# mug183, Meiotically up-regulated gene 183 protein in Schizosaccharomyces pombe

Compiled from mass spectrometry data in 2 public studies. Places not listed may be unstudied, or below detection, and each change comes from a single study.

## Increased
  phosphate-free medium for 24 h vs before starvation — Schizosaccharomyces pombe whole-cell lysates — 1.4-fold

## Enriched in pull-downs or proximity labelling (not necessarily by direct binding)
  GFP-CENP-A (Cnp1) pull-down vs untagged control — anti-GFP pull-downs of MNase-solubilized chromatin from fission yeast cells — quantified only in GFP-CENP-A bait (n=4)
  Hap2-GFP pull-down vs untagged control — anti-GFP pull-downs from fission yeast cells — 8300-fold (n=3)
  Ino80-3HA pull-down vs untagged control — anti-HA pull-downs from fission yeast cells — quantified only in Ino80-HA bait (n=3)